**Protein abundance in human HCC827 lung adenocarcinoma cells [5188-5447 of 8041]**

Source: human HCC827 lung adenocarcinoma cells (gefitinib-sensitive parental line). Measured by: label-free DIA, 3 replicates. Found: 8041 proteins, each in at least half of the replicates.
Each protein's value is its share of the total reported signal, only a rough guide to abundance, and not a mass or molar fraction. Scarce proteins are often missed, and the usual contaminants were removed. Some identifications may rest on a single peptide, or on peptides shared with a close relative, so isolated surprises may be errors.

HMGN4 (High mobility group nucleosome-binding domain-containing protein 4): 20 ppm; COX11 (Cytochrome c oxidase assembly protein COX11, mitochondrial): 20 ppm; BCAS3 (BCAS3 microtubule associated cell migration factor): 20 ppm; REPIN1 (DNA-binding protein REPIN1): 20 ppm; ACSF3 (Malonate--CoA ligase ACSF3, mitochondrial): 20 ppm; NUBPL (Iron-sulfur cluster transfer protein NUBPL): 20 ppm; POU2F1 (POU domain, class 2, transcription factor 1): 20 ppm; PCLAF (PCNA-associated factor): 20 ppm; TSPY8/TSPY9/TSPY2/… (Testis-specific Y-encoded protein 8): 20 ppm; MED4 (Mediator of RNA polymerase II transcription subunit 4): 20 ppm; NUB1 (NEDD8 ultimate buster 1): 20 ppm; SNCG (Gamma-synuclein): 20 ppm; DPYSL4 (Dihydropyrimidinase-related protein 4): 20 ppm, found in 2 of 3; TMEM238 (Transmembrane protein 238): 20 ppm; NAA40 (N-alpha-acetyltransferase 40): 20 ppm; LACTB (Serine beta-lactamase-like protein LACTB, mitochondrial): 20 ppm; FADS1 (Acyl-CoA (8-3)-desaturase): 20 ppm; NCOA2 (Nuclear receptor coactivator 2): 20 ppm; EIF4G3 (Eukaryotic translation initiation factor 4 gamma 3): 20 ppm; SSU72 (RNA polymerase II subunit A C-terminal domain phosphatase SSU72): 20 ppm; MED30 (Mediator of RNA polymerase II transcription subunit 30): 20 ppm; PHF8 (Histone lysine demethylase PHF8): 20 ppm; SLC19A2 (Thiamine transporter 1): 20 ppm, found in 2 of 3; ARGLU1 (Arginine and glutamate-rich protein 1): 20 ppm; ISCU (Iron-sulfur cluster assembly enzyme ISCU): 20 ppm; SRBD1 (S1 RNA-binding domain-containing protein 1): 20 ppm; SLC38A10 (Solute carrier family 38 member 10): 20 ppm; CSNK1G3 (Casein kinase I isoform gamma-3): 20 ppm; CDC25C (M-phase inducer phosphatase 3): 20 ppm; LRCH1 (Leucine-rich repeat and calponin homology domain-containing protein 1): 20 ppm.
CNTNAP3 (Contactin-associated protein-like 3): 20 ppm; ALG8 (Dolichyl pyrophosphate Glc1Man9GlcNAc2 alpha-1,3-glucosyltransferase): 20 ppm; ORC6 (Origin recognition complex subunit 6): 20 ppm; DENND10 (DENN domain-containing protein 10): 20 ppm; SNUPN (Snurportin-1): 20 ppm; USP4 (Ubiquitin carboxyl-terminal hydrolase 4): 20 ppm; UBLCP1 (Ubiquitin-like domain-containing CTD phosphatase 1): 20 ppm; DCTD (Deoxycytidylate deaminase): 19 ppm; KLHDC4 (Kelch domain-containing protein 4): 19 ppm; ELL (RNA polymerase II elongation factor ELL): 19 ppm; XPC (DNA repair protein complementing XP-C cells): 19 ppm; PSMG3 (Proteasome assembly chaperone 3): 19 ppm; DGLUCY (D-glutamate cyclase, mitochondrial): 19 ppm; AKT2 (RAC-beta serine/threonine-protein kinase): 19 ppm; DSC2 (Desmocollin-2): 19 ppm; PPTC7 (Protein phosphatase PTC7 homolog): 19 ppm; RPL26L1 (Ribosomal protein uL24-like): 19 ppm; BLTP3A (Bridge-like lipid transfer protein family member 3A): 19 ppm; FAM20B (Glycosaminoglycan xylosylkinase): 19 ppm; VIPAS39 (Spermatogenesis-defective protein 39 homolog): 19 ppm; CIB1 (Calcium and integrin-binding protein 1): 19 ppm; UBE2E2 (Ubiquitin-conjugating enzyme E2 E2): 19 ppm; UQCC6 (Ubiquinol-cytochrome c reductase complex assembly factor 6): 19 ppm; PAXIP1 (PAX-interacting protein 1): 19 ppm; ZNF830 (Zinc finger protein 830): 19 ppm; GSE1 (Genetic suppressor element 1): 19 ppm; PLIN2 (Perilipin-2): 19 ppm; NFAT5 (Nuclear factor of activated T-cells 5): 19 ppm; ATP2C1 (Calcium-transporting ATPase type 2C member 1): 19 ppm; GIT1 (ARF GTPase-activating protein GIT1): 19 ppm.
PTP4A2 (Protein tyrosine phosphatase type IVA 2): 19 ppm; STARD3NL (STARD3 N-terminal-like protein): 19 ppm; CCDC88A (Girdin): 19 ppm; PTCD2 (Pentatricopeptide repeat-containing protein 2, mitochondrial): 19 ppm; RC3H1 (Roquin-1): 19 ppm; DECR1 (2,4-dienoyl-CoA reductase [(3E)-enoyl-CoA-producing], mitochondrial): 19 ppm; GTPBP2 (GTP-binding protein 2): 19 ppm; YDJC (Carbohydrate deacetylase): 19 ppm; CDA (Cytidine deaminase): 19 ppm; SYTL1 (Synaptotagmin-like protein 1): 19 ppm; GSTCD (Glutathione S-transferase C-terminal domain-containing protein): 19 ppm; MANBA (Beta-mannosidase): 19 ppm; TMEM168 (Transmembrane protein 168): 19 ppm, found in 2 of 3; ARHGAP45 (Rho GTPase-activating protein 45): 19 ppm; DPAGT1 (UDP-N-acetylglucosamine--dolichyl-phosphate N-acetylglucosaminephosphotransferase): 19 ppm; TONSL (Tonsoku-like protein): 19 ppm; TKFC (Triokinase/FMN cyclase): 19 ppm; GALNS (N-acetylgalactosamine-6-sulfatase): 19 ppm; TOLLIP (Toll-interacting protein): 19 ppm; PDK2 ([Pyruvate dehydrogenase (acetyl-transferring)] kinase isozyme 2, mitochondrial): 19 ppm; RPAP1 (RNA polymerase II-associated protein 1): 19 ppm; DHX34 (Probable ATP-dependent RNA helicase DHX34): 19 ppm; RALBP1 (RalA-binding protein 1): 19 ppm; SRPK2 (SRSF protein kinase 2): 19 ppm; NFS1 (Cysteine desulfurase): 19 ppm; CROT (Peroxisomal carnitine O-octanoyltransferase): 19 ppm; PEX11B (Peroxisomal membrane protein 11B): 19 ppm; GOSR1 (Golgi SNAP receptor complex member 1): 19 ppm; CDC45 (Cell division control protein 45 homolog): 19 ppm; CENPB (Major centromere autoantigen B): 19 ppm.
B4GAT1 (Beta-1,4-glucuronyltransferase 1): 19 ppm; RPF1 (Ribosome production factor 1): 19 ppm; PROSER1 (Proline and serine-rich protein 1): 19 ppm, found in 2 of 3; AGA (N(4)-(beta-N-acetylglucosaminyl)-L-asparaginase): 19 ppm; DCP1B (mRNA-decapping enzyme 1B): 19 ppm; SACM1L (Phosphatidylinositol-3-phosphatase SAC1): 19 ppm; TAF6 (Transcription initiation factor TFIID subunit 6): 19 ppm; ADD1 (Alpha-adducin): 19 ppm; ARSA (Arylsulfatase A): 19 ppm; RHOBTB3 (Rho-related BTB domain-containing protein 3): 19 ppm; NENF (Neudesin): 19 ppm; GZF1 (GDNF-inducible zinc finger protein 1): 19 ppm; CD55 (Complement decay-accelerating factor): 19 ppm; RTL1 (Retrotransposon-like protein 1): 19 ppm; ZCRB1 (Zinc finger CCHC-type and RNA-binding motif-containing protein 1): 19 ppm; INPP5F (Phosphatidylinositide phosphatase SAC2): 19 ppm; TMUB1 (Transmembrane and ubiquitin-like domain-containing protein 1): 19 ppm; TMEM259 (Membralin): 19 ppm; COMMD6 (COMM domain-containing protein 6): 19 ppm; GPSM1 (G-protein-signaling modulator 1): 19 ppm; ADAM17 (Disintegrin and metalloproteinase domain-containing protein 17): 19 ppm; HSPA2 (Heat shock-related 70 kDa protein 2): 19 ppm; SOWAHC (Ankyrin repeat domain-containing protein SOWAHC): 19 ppm; AGPAT3 (1-acyl-sn-glycerol-3-phosphate acyltransferase gamma): 19 ppm; SKA3 (Spindle and kinetochore-associated protein 3): 19 ppm; SDSL (Serine dehydratase-like): 19 ppm; CCS (Copper chaperone for superoxide dismutase): 19 ppm; GLYR1 (Cytokine-like nuclear factor N-PAC): 19 ppm; FMC1 (Protein FMC1 homolog): 19 ppm; ZC3HAV1L (Zinc finger CCCH-type antiviral protein 1-like): 19 ppm.
ZCCHC7 (Zinc finger CCHC domain-containing protein 7): 19 ppm; SPRYD7 (SPRY domain-containing protein 7): 19 ppm; MRFAP1 (MORF4 family-associated protein 1): 19 ppm; POLG (DNA polymerase subunit gamma-1): 19 ppm; HAUS2 (HAUS augmin-like complex subunit 2): 19 ppm; CBLB (E3 ubiquitin-protein ligase CBL-B): 19 ppm; MAPK6 (Mitogen-activated protein kinase 6): 19 ppm, found in 2 of 3; UBE2E1 (Ubiquitin-conjugating enzyme E2 E1): 19 ppm; TMEM106B (Transmembrane protein 106B): 19 ppm; CEP41 (Centrosomal protein of 41 kDa): 19 ppm; VANGL1 (Vang-like protein 1): 19 ppm; RAB4A (Ras-related protein Rab-4A): 19 ppm; NKAP (NF-kappa-B-activating protein): 19 ppm; AGAP1 (Arf-GAP with GTPase, ANK repeat and PH domain-containing protein 1): 19 ppm; MVB12A (Multivesicular body subunit 12A): 19 ppm; CYBA (Cytochrome b-245 light chain): 19 ppm; SACS (Sacsin): 19 ppm; GUF1 (Translation factor GUF1, mitochondrial): 19 ppm; PLEK2 (Pleckstrin-2): 19 ppm; BRD8 (Bromodomain-containing protein 8): 19 ppm; TEX30 (Testis-expressed protein 30): 19 ppm; ARMC10 (Armadillo repeat-containing protein 10): 18 ppm; MPDZ (Multiple PDZ domain protein): 18 ppm; CASP7 (Caspase-7): 18 ppm; KIF18A (Kinesin-like protein KIF18A): 18 ppm; PPFIBP1 (Liprin-beta-1): 18 ppm; SPAG7 (Sperm-associated antigen 7): 18 ppm; NTAQ1 (Protein N-terminal glutamine amidohydrolase): 18 ppm; ENTPD6 (Ectonucleoside triphosphate diphosphohydrolase 6): 18 ppm; PSME3IP1 (PSME3-interacting protein): 18 ppm.
ZC3HC1 (Zinc finger C3HC-type protein 1): 18 ppm; ZMIZ1 (Zinc finger MIZ domain-containing protein 1): 18 ppm; SZT2 (KICSTOR complex protein SZT2): 18 ppm; ZNF460 (Zinc finger protein 460): 18 ppm; TMEM97 (Sigma intracellular receptor 2): 18 ppm; GALNT6 (Polypeptide N-acetylgalactosaminyltransferase 6): 18 ppm; SLCO4A1 (Solute carrier organic anion transporter family member 4A1): 18 ppm; HEATR5A (HEAT repeat-containing protein 5A): 18 ppm; NEPRO (Nucleolus and neural progenitor protein): 18 ppm; APH1A (Gamma-secretase subunit APH-1A): 18 ppm; TIAM1 (Rho guanine nucleotide exchange factor TIAM1): 18 ppm; P4HTM (Transmembrane prolyl 4-hydroxylase): 18 ppm; CHEK2 (Serine/threonine-protein kinase Chk2): 18 ppm; MAN2C1 (Alpha-mannosidase 2C1): 18 ppm; FANCA (Fanconi anemia group A protein): 18 ppm; RABGEF1 (Rab5 GDP/GTP exchange factor): 18 ppm; GSDME (Gasdermin-E): 18 ppm; TAF4 (Transcription initiation factor TFIID subunit 4): 18 ppm; BLTP2 (Bridge-like lipid transfer protein family member 2): 18 ppm; NKAPD1 (Uncharacterized protein NKAPD1): 18 ppm; SIRT5 (NAD-dependent protein deacylase sirtuin-5, mitochondrial): 18 ppm; SLC1A4 (Neutral amino acid transporter A): 18 ppm; SFTA2 (Surfactant-associated protein 2): 18 ppm; POC5 (Centrosomal protein POC5): 18 ppm; FDX2 (Ferredoxin-2, mitochondrial): 18 ppm; APPL2 (DCC-interacting protein 13-beta): 18 ppm; ATP6V1D (V-type proton ATPase subunit D): 18 ppm; TXNIP (Thioredoxin-interacting protein): 18 ppm; UNC93B1 (Protein unc-93 homolog B1): 18 ppm; DPH1 (2-(3-amino-3-carboxypropyl)histidine synthase subunit 1): 18 ppm.
SMC6 (Structural maintenance of chromosomes protein 6): 18 ppm; TMX2 (Thioredoxin-related transmembrane protein 2): 18 ppm; GTF3C6 (General transcription factor 3C polypeptide 6): 18 ppm, found in 2 of 3; ALKBH8 (tRNA (carboxymethyluridine(34)-5-O)-methyltransferase ALKBH8): 18 ppm; TOP2B (DNA topoisomerase 2-beta): 18 ppm; RNF169 (E3 ubiquitin-protein ligase RNF169): 18 ppm; SLU7 (Pre-mRNA-splicing factor SLU7): 18 ppm; ERCC5 (DNA excision repair protein ERCC-5): 18 ppm; SLPI (Antileukoproteinase): 18 ppm; SLC35A3 (UDP-N-acetylglucosamine transporter): 18 ppm; CD58 (Lymphocyte function-associated antigen 3): 18 ppm; ACSS2 (Acetyl-coenzyme A synthetase, cytoplasmic): 18 ppm; SLC25A19 (Mitochondrial thiamine pyrophosphate carrier): 18 ppm; POLA2 (DNA polymerase alpha subunit B): 18 ppm; RAB24 (Ras-related protein Rab-24): 18 ppm; CCDC43 (Coiled-coil domain-containing protein 43): 18 ppm; NAB2 (NGFI-A-binding protein 2): 18 ppm; TERF2IP (Telomeric repeat-binding factor 2-interacting protein 1): 18 ppm; ZMYM2 (Zinc finger MYM-type protein 2): 18 ppm; VMA22 (Vacuolar ATPase assembly protein VMA22): 18 ppm; AKT1S1 (Proline-rich AKT1 substrate 1): 18 ppm; CBLL1 (E3 ubiquitin-protein ligase Hakai): 18 ppm; EMC8 (ER membrane protein complex subunit 8): 18 ppm; RAD51C (DNA repair protein RAD51 homolog 3): 18 ppm; B3GNT3 (N-acetyllactosaminide beta-1,3-N-acetylglucosaminyltransferase 3): 18 ppm; APOBEC3F (DNA dC->dU-editing enzyme APOBEC-3F): 18 ppm; ETNK1 (Ethanolamine kinase 1): 18 ppm; PRKCD (Protein kinase C delta type): 18 ppm; NCOA3 (Nuclear receptor coactivator 3): 18 ppm; ATXN1L (Ataxin-1-like): 18 ppm.
TMA16 (Translation machinery-associated protein 16): 18 ppm; BSPRY (B box and SPRY domain-containing protein): 18 ppm; ZNF277 (Zinc finger protein 277): 18 ppm, found in 2 of 3; AMFR (E3 ubiquitin-protein ligase AMFR): 18 ppm; KIF16B (Kinesin-like protein KIF16B): 18 ppm; PHF23 (PHD finger protein 23): 18 ppm; PINX1 (PIN2/TERF1-interacting telomerase inhibitor 1): 18 ppm; CSNK1D (Casein kinase I isoform delta): 18 ppm; TNFRSF10B (Tumor necrosis factor receptor superfamily member 10B): 18 ppm; SAPCD2 (Suppressor APC domain-containing protein 2): 18 ppm; CHMP6 (Charged multivesicular body protein 6): 18 ppm; ING3 (Inhibitor of growth protein 3): 18 ppm, found in 2 of 3; XYLT2 (Xylosyltransferase 2): 18 ppm; TMEM41A (Transmembrane protein 41A): 18 ppm; KIFC1 (Kinesin-like protein KIFC1): 18 ppm; TIMM23 (Mitochondrial import inner membrane translocase subunit Tim23): 18 ppm; MSRB2 (Methionine-R-sulfoxide reductase B2, mitochondrial): 18 ppm; BACH1 (Transcription regulator protein BACH1): 18 ppm; UBTD2 (Ubiquitin domain-containing protein 2): 18 ppm; ARID4B (AT-rich interactive domain-containing protein 4B): 18 ppm; RDH14 (Retinol dehydrogenase 14): 18 ppm; CCDC134 (Coiled-coil domain-containing protein 134): 18 ppm; PDZK1IP1 (PDZK1-interacting protein 1): 18 ppm; CFI (Complement factor I): 18 ppm; SFT2D2 (Vesicle transport protein SFT2B): 18 ppm; CAMK1 (Calcium/calmodulin-dependent protein kinase type 1): 17 ppm, found in 2 of 3; PMF1 (Polyamine-modulated factor 1): 17 ppm; GTPBP1 (GTP-binding protein 1): 17 ppm; CCDC85B (Coiled-coil domain-containing protein 85B): 17 ppm; PECR (Peroxisomal trans-2-enoyl-CoA reductase): 17 ppm.
TGOLN2 (Trans-Golgi network integral membrane protein 2): 17 ppm; METTL5 (rRNA N(6)-adenosine-methyltransferase METTL5): 17 ppm; MBD3 (Methyl-CpG-binding domain protein 3): 17 ppm; DYNLT3 (Dynein light chain Tctex-type 3): 17 ppm; REEP3 (Receptor expression-enhancing protein 3): 17 ppm; MST1R (Macrophage-stimulating protein receptor): 17 ppm; TRAPPC2L (Trafficking protein particle complex subunit 2-like protein): 17 ppm; TECPR2 (Tectonin beta-propeller repeat-containing protein 2): 17 ppm; DNAJB6 (DnaJ homolog subfamily B member 6): 17 ppm; MPZL2 (Myelin protein zero-like protein 2): 17 ppm; HERC5 (E3 ISG15--protein ligase HERC5): 17 ppm; LAGE3 (EKC/KEOPS complex subunit LAGE3): 17 ppm; IL1RAP (Interleukin-1 receptor accessory protein): 17 ppm; PNKD (Probable thioesterase PNKD): 17 ppm; ATG2A (Autophagy-related protein 2 homolog A): 17 ppm; RAB33B (Ras-related protein Rab-33B): 17 ppm; TSR3 (18S rRNA aminocarboxypropyltransferase): 17 ppm; RPS6KB1 (Ribosomal protein S6 kinase beta-1): 17 ppm; PAF1 (RNA polymerase II-associated factor 1 homolog): 17 ppm; YBEY (Endoribonuclease YbeY): 17 ppm.